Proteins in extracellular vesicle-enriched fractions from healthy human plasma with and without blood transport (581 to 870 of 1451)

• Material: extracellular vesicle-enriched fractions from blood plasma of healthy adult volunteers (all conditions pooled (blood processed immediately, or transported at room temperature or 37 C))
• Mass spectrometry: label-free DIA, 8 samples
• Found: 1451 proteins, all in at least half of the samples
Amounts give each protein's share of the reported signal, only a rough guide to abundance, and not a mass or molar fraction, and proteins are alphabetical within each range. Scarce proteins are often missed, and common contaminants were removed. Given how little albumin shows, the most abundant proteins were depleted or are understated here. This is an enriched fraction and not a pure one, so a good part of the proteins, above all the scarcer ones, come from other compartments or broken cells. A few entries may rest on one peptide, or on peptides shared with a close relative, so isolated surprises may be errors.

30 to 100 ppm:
Phospholipid-transporting ATPase ABCA1 (ABCA1): known location: cell membrane and endosome; Costars family protein ABRACL (ABRACL); Very long-chain specific acyl-CoA dehydrogenase, mitochondrial (ACADVL): known location: mitochondrion; Alcohol dehydrogenase class-3 (ADH5): known location: cytoplasm; Adenosylhomocysteinase (AHCY): known location: cytoplasm and melanosome; GTP:AMP phosphotransferase AK3, mitochondrial (AK3): known location: mitochondrion; Anoctamin-6 (ANO6): known location: cell membrane; Annexin A4 (ANXA4): known location: zymogen granule membrane; AP-2 complex subunit beta (AP2B1): known location: cell membrane and membrane; Acylamino-acid-releasing enzyme (APEH): known location: cytoplasm; Apolipoprotein A-II (APOA2): known location: secreted; ADP-ribosylation factor 4 (ARF4): known location: Golgi and membrane; ADP-ribosylation factor 6 (ARF6): known location: cytoplasm and cytosol; Rho GTPase-activating protein 1 (ARHGAP1): known location: cytoplasm; Arrestin domain-containing protein 1 (ARRDC1): known location: cell membrane; Bifunctional purine biosynthesis protein ATIC (ATIC): known location: cytoplasm and cytosol; ATP synthase peripheral stalk subunit b, mitochondrial (ATP5PB): known location: mitochondrion; V-type proton ATPase subunit d 1 (ATP6V0D1): known location: membrane and lysosome; V-type proton ATPase catalytic subunit A (ATP6V1A): known location: cytoplasm and cytosol; Brain acid soluble protein 1 (BASP1): known location: cell membrane and cell projection; Bleomycin hydrolase (BLMH): known location: cytoplasm and cytoplasmic granule; Complement component C8 alpha chain (C8A): known location: secreted and target cell membrane; Calreticulin (CALR): known location: endoplasmic reticulum and cytoplasm.
Cullin-associated NEDD8-dissociated protein 1 (CAND1): known location: cytoplasm and nucleus; Carbonyl reductase [NADPH] 1 (CBR1): known location: cytoplasm; Coiled-coil domain-containing protein 146 (CCDC146): known location: cytoplasm and cytoskeleton; C-C motif chemokine 5 (CCL5): known location: secreted; T-complex protein 1 subunit delta (CCT4): known location: cytoplasm and melanosome; T-complex protein 1 subunit epsilon (CCT5): known location: cytoplasm and cytoskeleton; T-complex protein 1 subunit zeta (CCT6A): known location: cytoplasm; CD63 antigen (CD63): known location: cell membrane and lysosome; Collagen alpha-1(XXVIII) chain (COL28A1): known location: secreted and extracellular space; Carboxypeptidase N catalytic chain (CPN1): known location: secreted and extracellular space; Cysteine and glycine-rich protein 1 (CSRP1): known location: nucleus; NADH-cytochrome b5 reductase 1 (CYB5R1): known location: membrane; Cytoplasmic FMR1-interacting protein 1 (CYFIP1): known location: cytoplasm and perinuclear region; Disheveled-associated activator of morphogenesis 1 (DAAM1): known location: cytoplasm and cytoskeleton; Drebrin (DBN1): known location: cytoplasm and cell projection; Dynactin subunit 2 (DCTN2): known location: cytoplasm and cytoskeleton; Epithelial discoidin domain-containing receptor 1 (DDR1): known location: cell membrane and secreted; Dihydrolipoyllysine-residue succinyltransferase component of 2-oxoglutarate dehydrogenase complex, mitochondrial (DLST): known location: mitochondrion and nucleus; DnaJ homolog subfamily C member 3 (DNAJC3): known location: endoplasmic reticulum; Destrin (DSTN); D-aminoacyl-tRNA deacylase 1 (DTD1): known location: nucleus and cytoplasm; EF-hand domain-containing protein D2 (EFHD2): known location: membrane raft; EH domain-containing protein 4 (EHD4): known location: early endosome membrane and recycling endosome membrane.
Eukaryotic translation initiation factor 5A-1 (EIF5A): known location: cytoplasm and nucleus; Band 4.1-like protein 3 (EPB41L3): known location: cytoplasm and cytoskeleton; Endoplasmic reticulum resident protein 29 (ERP29): known location: endoplasmic reticulum and melanosome; S-formylglutathione hydrolase (ESD): known location: cytoplasm and cytoplasmic vesicle; Electron transfer flavoprotein subunit beta (ETFB): known location: mitochondrion; FH1/FH2 domain-containing protein 1 (FHOD1): known location: cytoplasm and cytoskeleton; FYN-binding protein 1 (FYB1): known location: cytoplasm and nucleus; Guanine nucleotide-binding protein subunit alpha-13 (GNA13): known location: cell membrane and melanosome; Guanine nucleotide-binding protein G(I)/G(S)/G(T) subunit beta-2 (GNB2): known location: cytoplasm and perinuclear region; Glutathione peroxidase 1 (GPX1): known location: cytoplasm and mitochondrion; Glutathione reductase, mitochondrial (GSR): known location: mitochondrion and cytoplasm; Glycogenin-1 (GYG1): known location: cytoplasm and nucleus; Hydroxyacyl-coenzyme A dehydrogenase, mitochondrial (HADH): known location: mitochondrion; Hematopoietic lineage cell-specific protein (HCLS1): known location: membrane and cytoplasm; HLA class II histocompatibility antigen, DR alpha chain (HLA-DRA): known location: cell membrane and endoplasmic reticulum; HLA class I histocompatibility antigen, alpha chain E (HLA-E): known location: cell membrane and Golgi; Very-long-chain 3-oxoacyl-CoA reductase (HSD17B12): known location: endoplasmic reticulum; Peroxisomal multifunctional enzyme type 2 (HSD17B4): known location: peroxisome; Heat shock protein HSP 90-beta (HSP90AB1): known location: cytoplasm and melanosome; 60 kDa heat shock protein, mitochondrial (HSPD1): known location: mitochondrion; Intercellular adhesion molecule 1 (ICAM1): known location: membrane; Isocitrate dehydrogenase [NADP], mitochondrial (IDH2): known location: mitochondrion; Immunoglobulin kappa variable 1-8 (IGKV1-8): known location: secreted and cell membrane.
Immunoglobulin kappa variable 2-28 (IGKV2-28/IGKV2D-28): known location: secreted and cell membrane; Immunoglobulin lambda variable 3-9 (IGLV3-9): known location: secreted and cell membrane; Ras GTPase-activating-like protein IQGAP1 (IQGAP1): known location: cell membrane and nucleus; Ras GTPase-activating-like protein IQGAP2 (IQGAP2); Integrin alpha-L (ITGAL): known location: cell membrane; Inter-alpha-trypsin inhibitor heavy chain H3 (ITIH3): known location: secreted; Laminin subunit beta-1 (LAMB1): known location: secreted and extracellular space; Tyrosine-protein kinase Lck (LCK): known location: cell membrane and cytoplasm; Apolipoprotein(a) (LPA); Lymphocyte antigen 6 complex locus protein G6f (LY6G6F): known location: cell membrane; Monoglyceride lipase (MGLL): known location: cytoplasm and cytosol; Macrophage migration inhibitory factor (MIF): known location: secreted and cytoplasm; Myeloperoxidase (MPO): known location: lysosome; Mucin-2 (MUC2): known location: secreted; Unconventional myosin-Ig (MYO1G): known location: cell membrane and cell projection; Nucleosome assembly protein 1-like 4 (NAP1L4): known location: nucleus and cytoplasm; Gamma-soluble NSF attachment protein (NAPG): known location: membrane and Golgi; GTPase NRas (NRAS): known location: cell membrane and Golgi; Obg-like ATPase 1 (OLA1): known location: cytoplasm and nucleus; Proliferation-associated protein 2G4 (PA2G4): known location: cytoplasm and nucleus; Poly(rC)-binding protein 1 (PCBP1): known location: nucleus and cytoplasm; Protein-L-isoaspartate(D-aspartate) O-methyltransferase (PCMT1): known location: cytoplasm and cytosol; Proprotein convertase subtilisin/kexin type 6 (PCSK6): known location: secreted and endoplasmic reticulum.
Protein disulfide-isomerase A4 (PDIA4): known location: endoplasmic reticulum and melanosome; Phosphopentomutase (PGM2): known location: cytoplasm and cytosol; Membrane-associated progesterone receptor component 1 (PGRMC1): known location: microsome membrane and smooth endoplasmic reticulum membrane; Plastin-3 (PLS3): known location: cytoplasm; Phospholipid scramblase 3 (PLSCR3): known location: mitochondrion and nucleus; Serine/threonine-protein phosphatase PP1-alpha catalytic subunit (PPP1CA): known location: cytoplasm and nucleus; Serine/threonine-protein phosphatase 2A 65 kDa regulatory subunit A alpha isoform (PPP2R1A): known location: cytoplasm and nucleus; Proteasome subunit alpha type-2 (PSMA2): known location: cytoplasm and nucleus; Proteasome subunit alpha type-3 (PSMA3): known location: cytoplasm and nucleus; Proteasome subunit alpha type-5 (PSMA5): known location: cytoplasm and nucleus; Proteasome subunit beta type-4 (PSMB4): known location: cytoplasm and nucleus; Proteasome subunit beta type-6 (PSMB6): known location: cytoplasm and nucleus; Tyrosine-protein phosphatase non-receptor type 6 (PTPN6): known location: cytoplasm and nucleus; Pituitary tumor-transforming gene 1 protein-interacting protein (PTTG1IP): known location: membrane and cytoplasm; Pregnancy zone protein (PZP): known location: secreted; Ras-related protein Rab-1A (RAB1A): known location: Golgi and endoplasmic reticulum; Ras-related protein Rab-21 (RAB21): known location: endoplasmic reticulum and Golgi; Ras-related protein Rab-35 (RAB35): known location: cell membrane and membrane; Ras-related protein Rab-6A (RAB6A): known location: Golgi and cytoplasmic vesicle; Ras-related protein Rab-8B (RAB8B): known location: cell membrane and cytoplasmic vesicle; UV excision repair protein RAD23 homolog B (RAD23B): known location: nucleus and cytoplasm; Ras-related protein Ral-A (RALA): known location: cell membrane and cleavage furrow; Ras-related protein Rap-2c (RAP2C): known location: cytoplasm and recycling endosome membrane.
Retinol dehydrogenase 11 (RDH11): known location: endoplasmic reticulum; Regulator of cell cycle RGCC (RGCC): known location: cytoplasm and nucleus; Protein XRP2 (RP2): known location: cell membrane and cell projection; Large ribosomal subunit protein eL38 (RPL38): known location: cytoplasm; Dolichyl-diphosphooligosaccharide--protein glycosyltransferase subunit 1 (RPN1): known location: endoplasmic reticulum and melanosome; Protein S100-A6 (S100A6): known location: nucleus and cytoplasm; Methanethiol oxidase (SELENBP1): known location: nucleus and cytoplasm; Glia-derived nexin (SERPINE2): known location: secreted and extracellular space; Monocarboxylate transporter 4 (SLC16A3): known location: cell membrane and basolateral cell membrane; Neutral amino acid transporter B(0) (SLC1A5): known location: cell membrane and melanosome; Synaptosomal-associated protein 29 (SNAP29): known location: cytoplasm and Golgi; Type 2 lactosamine alpha-2,3-sialyltransferase (ST3GAL6): known location: Golgi; Synaptotagmin-like protein 4 (SYTL4): known location: membrane and cell membrane; T-complex protein 1 subunit alpha (TCP1): known location: cytoplasm and cytosol; Protein TFG (TFG): known location: endoplasmic reticulum; Transketolase (TKT); Calcium load-activated calcium channel (TMCO1): known location: endoplasmic reticulum and Golgi; Voltage-gated monoatomic cation channel TMEM109 (TMEM109): known location: nucleus and endoplasmic reticulum; Cell cycle control protein 50A (TMEM30A): known location: membrane and cell membrane; Transmembrane protein 40 (TMEM40): known location: membrane; Tenascin-X (TNXB): known location: secreted and extracellular space; Protein tweety homolog 3 (TTYH3): known location: cell membrane; Tubulin alpha-8 chain (TUBA8): known location: cytoplasm and cytoskeleton.
Thioredoxin-like protein 1 (TXNL1): known location: cytoplasm and nucleus; Ubiquitin-conjugating enzyme E2 K (UBE2K): known location: cytoplasm; Putative cytochrome b-c1 complex subunit Rieske-like protein 1 (UQCRFS1P1/UQCRFS1): known location: membrane; Ubiquitin carboxyl-terminal hydrolase 5 (USP5): known location: cytoplasm and stress granule; WD repeat-containing protein 44 (WDR44): known location: cytoplasm and cytosol.

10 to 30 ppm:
ATP-binding cassette sub-family B member 6 (ABCB6): known location: cell membrane and mitochondrion; Adenylate kinase 2, mitochondrial (AK2): known location: mitochondrion; Aldo-keto reductase family 1 member B15 (AKR1B15/AKR1B1): known location: mitochondrion and cytoplasm; Aldehyde dehydrogenase family 16 member A1 (ALDH16A1); Polyunsaturated fatty acid lipoxygenase ALOX12 (ALOX12): known location: cytoplasm and cytosol; Angiogenin (ANG): known location: secreted and nucleus; AP-1 complex subunit gamma-1 (AP1G1): known location: Golgi and cytoplasmic vesicle; AP-2 complex subunit alpha-1 (AP2A1): known location: cell membrane and membrane; AP-2 complex subunit sigma (AP2S1): known location: cell membrane and membrane; Adipocyte plasma membrane-associated protein (APMAP): known location: membrane; Apolipoprotein A-V (APOA5): known location: secreted and early endosome; Rho GTPase-activating protein 45 (ARHGAP45): known location: cytoplasm and cell projection; PRA1 family protein 3 (ARL6IP5): known location: endoplasmic reticulum and cell membrane; Beta-arrestin-1 (ARRB1): known location: cytoplasm and nucleus; Sodium/potassium-transporting ATPase subunit beta-3 (ATP1B3): known location: apical cell membrane and basolateral cell membrane; ATP synthase F(1) complex subunit delta, mitochondrial (ATP5F1D): known location: mitochondrion; ATP synthase F(0) complex subunit e, mitochondrial (ATP5ME): known location: mitochondrion; V-type proton ATPase 116 kDa subunit a 1 (ATP6V0A1): known location: cytoplasmic vesicle and clathrin-coated vesicle membrane; V-type proton ATPase subunit B, brain isoform (ATP6V1B2): known location: apical cell membrane and melanosome; Biliverdin reductase A (BLVRA): known location: cytoplasm and cytosol; Calumenin (CALU): known location: endoplasmic reticulum and Golgi; Calpain-2 catalytic subunit (CAPN2): known location: cytoplasm and cell membrane; Calpain small subunit 1 (CAPNS1): known location: cytoplasm and cell membrane; Caspase-3 (CASP3): known location: cytoplasm; Caveolae-associated protein 1 (CAVIN1): known location: membrane and caveola; CD109 antigen (CD109): known location: cell membrane; Monocyte differentiation antigen CD14 (CD14): known location: cell membrane and secreted.
Cartilage intermediate layer protein 1 (CILP): known location: secreted and extracellular space; CDGSH iron-sulfur domain-containing protein 2 (CISD2): known location: endoplasmic reticulum and mitochondrion; Galectin-10 (CLC): known location: cytoplasm and cytosol; 2',3'-cyclic-nucleotide 3'-phosphodiesterase (CNP): known location: membrane and melanosome; Collagen alpha-1(XII) chain (COL12A1): known location: secreted and extracellular space; Collagen alpha-1(XVIII) chain (COL18A1): known location: secreted and extracellular space; Cytochrome c oxidase subunit 6C (COX6C): known location: mitochondrion; Copine-3 (CPNE3): known location: nucleus and cytoplasm; Complement receptor type 1 (CR1): known location: membrane; Cysteine-rich protein 2 (CRIP2); Crk-like protein (CRKL); Tyrosine-protein kinase CSK (CSK): known location: cytoplasm and cell membrane; C-X-C chemokine receptor type 4 (CXCR4): known location: cell membrane and cell junction; Dynactin subunit 3 (DCTN3): known location: cytoplasm and cytoskeleton; Putative hydrolase DDAH2 (DDAH2): known location: cytoplasm and mitochondrion; Differentially expressed in FDCP 6 homolog (DEF6): known location: cytoplasm and cell membrane; Cytoplasmic dynein 1 intermediate chain 2 (DYNC1I2): known location: cytoplasm and cytoskeleton; Delta(3,5)-Delta(2,4)-dienoyl-CoA isomerase, mitochondrial (ECH1): known location: mitochondrion and peroxisome; Elongation factor 1-alpha 1 (EEF1A1/EEF1A1P5): known location: cytoplasm and nucleus; Elongation factor 1-gamma (EEF1G); EH domain-containing protein 1 (EHD1): known location: recycling endosome membrane and early endosome membrane; Erbin (ERBIN): known location: cell junction and hemidesmosome; Extended synaptotagmin-1 (ESYT1): known location: endoplasmic reticulum and cell membrane; Coagulation factor VIII (F8): known location: secreted and extracellular space; Protein FAM151A (FAM151A): known location: membrane; Gamma-aminobutyric acid receptor-associated protein-like 2 (GABARAPL2): known location: cytoplasmic vesicle and autophagosome; Grancalcin (GCA): known location: cytoplasm and cytoplasmic granule membrane.
ATPase GET3 (GET3): known location: cytoplasm and endoplasmic reticulum; G-protein coupled receptor family C group 5 member B (GPRC5B): known location: cell membrane and cytoplasmic vesicle membrane; Trifunctional enzyme subunit alpha, mitochondrial (HADHA): known location: mitochondrion; Hippocalcin-like protein 1 (HPCAL1/NCALD/HPCA): known location: membrane; Putative heat shock protein HSP 90-beta 2 (HSP90AB2P): known location: cytoplasm; Heat shock 70 kDa protein 4 (HSPA4): known location: cytoplasm; Stress-70 protein, mitochondrial (HSPA9): known location: mitochondrion and nucleus; Immunoglobulin heavy variable 2-5 (IGHV2-5): known location: secreted and cell membrane; Immunoglobulin lambda variable 3-27 (IGLV3-27): known location: secreted and cell membrane; Immunoglobulin lambda variable 4-3 (IGLV4-3): known location: secreted and cell membrane; Immunoglobulin lambda variable 4-60 (IGLV4-60): known location: secreted and cell membrane; IST1 homolog (IST1): known location: cytoplasmic vesicle and cytoplasm; Integrin alpha-1 (ITGA1): known location: membrane; Integrin beta-7 (ITGB7): known location: cell membrane; Importin subunit beta-1 (KPNB1): known location: cytoplasm and nucleus; Laminin subunit gamma-1 (LAMC1): known location: secreted and extracellular space; Lysosome-associated membrane glycoprotein 1 (LAMP1): known location: lysosome and endosome membrane; Ragulator complex protein LAMTOR3 (LAMTOR3): known location: late endosome membrane; Linker for activation of T-cells family member 1 (LAT): known location: cell membrane; Leukocyte cell-derived chemotaxin-2 (LECT2): known location: cytoplasm and secreted; Galectin-3 (LGALS3): known location: cytoplasm and nucleus; Vesicular integral-membrane protein VIP36 (LMAN2): known location: endoplasmic reticulum and Golgi; Leucine-rich repeat-containing protein 57 (LRRC57): known location: membrane; Leukotriene B4 receptor 1 (LTB4R): known location: cell membrane; Cation-dependent mannose-6-phosphate receptor (M6PR): known location: lysosome; Microtubule-associated protein RP/EB family member 2 (MAPRE2): known location: cytoplasm and cytoskeleton; MARCKS-related protein (MARCKSL1): known location: cytoplasm and cytoskeleton.
Protein LYRIC (MTDH): known location: endoplasmic reticulum and nucleus; Myotrophin (MTPN): known location: cytoplasm and nucleus; Mucin-5B (MUC5B): known location: secreted; Nectin-1 (NECTIN1): known location: cell membrane and cell junction; Nuclear transport factor 2 (NUTF2): known location: cytoplasm and cytosol; Alpha-1-acid glycoprotein 1 (ORM1): known location: secreted; Serine/threonine-protein kinase OSR1 (OXSR1): known location: cytoplasm; Protein kinase C and casein kinase substrate in neurons protein 2 (PACSIN2): known location: cytoplasm and cytoskeleton; Platelet-activating factor acetylhydrolase IB subunit alpha2 (PAFAH1B2): known location: cytoplasm; Platelet-derived growth factor C (PDGFC): known location: cytoplasm and cytosol; Phosphoglycerate kinase 2 (PGK2): known location: cytoplasm; Membrane-associated progesterone receptor component 2 (PGRMC2): known location: membrane and nucleus; Protein phosphatase 1 regulatory subunit 14A (PPP1R14A): known location: cytoplasm; Serine/threonine-protein phosphatase 2A catalytic subunit beta isoform (PPP2CB/PPP2CA): known location: cytoplasm and nucleus; Proteoglycan 4 (PRG4): known location: secreted; Proteasome subunit beta type-2 (PSMB2): known location: cytoplasm and nucleus; Proteasome subunit beta type-8 (PSMB8): known location: cytoplasm and nucleus; 26S proteasome regulatory subunit 4 (PSMC1): known location: cytoplasm and nucleus; 26S proteasome regulatory subunit 6A (PSMC3): known location: cytoplasm and nucleus; 26S proteasome regulatory subunit 8 (PSMC5): known location: cytoplasm and nucleus; 26S proteasome non-ATPase regulatory subunit 14 (PSMD14); Ras-related protein Rab-13 (RAB13): known location: cell membrane and cytoplasmic vesicle membrane; Ras-related protein Rab-32 (RAB32): known location: mitochondrion and cytoplasmic vesicle; Ras GTPase-activating protein 3 (RASA3): known location: cell membrane; Rho-related GTP-binding protein RhoF (RHOF): known location: cell membrane and cytoplasm; Rho-associated protein kinase 2 (ROCK2): known location: cytoplasm and cell membrane; Small ribosomal subunit protein uS11 (RPS14): known location: cytoplasm and nucleus.
Reticulon-2 (RTN2): known location: endoplasmic reticulum and sarcoplasmic reticulum membrane; RuvB-like 1 (RUVBL1): known location: nucleus and nucleoplasm; Serine--tRNA ligase, cytoplasmic (SARS1): known location: cytoplasm and nucleus; P-selectin (SELP): known location: cell membrane; Septin-6 (SEPTIN6): known location: cytoplasm and cytoskeleton; Septin-9 (SEPTIN9): known location: cytoplasm and cytoskeleton; Serpin B6 (SERPINB6): known location: cytoplasm; Antithrombin-III (SERPINC1): known location: secreted and extracellular space; Sideroflexin-3 (SFXN3): known location: mitochondrion; Mitochondrial 2-oxoglutarate/malate carrier protein (SLC25A11): known location: mitochondrion; Equilibrative nucleobase transporter 1 (SLC43A3): known location: basolateral cell membrane; Large neutral amino acids transporter small subunit 1 (SLC7A5): known location: apical cell membrane and cell membrane; Signal peptidase complex subunit 3 (SPCS3): known location: endoplasmic reticulum; Secreted phosphoprotein 24 (SPP2): known location: secreted; Translocon-associated protein subunit alpha (SSR1): known location: endoplasmic reticulum; Serine/threonine-protein kinase 24 (STK24): known location: cytoplasm and nucleus; Stomatin-like protein 2, mitochondrial (STOML2): known location: cell membrane and mitochondrion; Thy-1 membrane glycoprotein (THY1): known location: cell membrane; Tight junction protein 2 (TJP2): known location: cell junction and adherens junction; Transmembrane emp24 domain-containing protein 10 (TMED10): known location: endoplasmic reticulum and Golgi; Transmembrane emp24 domain-containing protein 4 (TMED4): known location: endoplasmic reticulum; Transmembrane emp24 domain-containing protein 9 (TMED9): known location: endoplasmic reticulum and Golgi; Mechanosensitive cation channel TMEM63A (TMEM63A): known location: lysosome and early endosome membrane; Tripeptidyl-peptidase 2 (TPP2): known location: cytoplasm and nucleus; Translin (TSN): known location: cytoplasm and nucleus; Tetraspanin-15 (TSPAN15): known location: cell membrane and late endosome membrane; Tetraspanin-2 (TSPAN2): known location: membrane.
Twinfilin-2 (TWF2): known location: cytoplasm and cytoskeleton; Ubiquitin-like modifier-activating enzyme 1 (UBA1): known location: cytoplasm and mitochondrion; Ubiquitin-conjugating enzyme E2 N (UBE2N): known location: nucleus and cytoplasm; (E3-independent) E2 ubiquitin-conjugating enzyme (UBE2O): known location: cytoplasm and nucleus; Ubiquitin-conjugating enzyme E2 variant 1 (UBE2V1): known location: nucleus; UDP-glucose:glycoprotein glucosyltransferase 1 (UGGT1): known location: endoplasmic reticulum; Cytochrome b-c1 complex subunit 9 (UQCR10): known location: mitochondrion; Synaptic vesicle membrane protein VAT-1 homolog (VAT1): known location: cytoplasm and mitochondrion; Vacuolar protein sorting-associated protein 28 homolog (VPS28): known location: cell membrane and late endosome membrane; Vesicle transport through interaction with t-SNAREs homolog 1B (VTI1B): known location: early endosome membrane and late endosome membrane; WW domain-binding protein 2 (WBP2): known location: cytoplasm and nucleus; Endoplasmic reticulum membrane adapter protein XK (XK): known location: endoplasmic reticulum.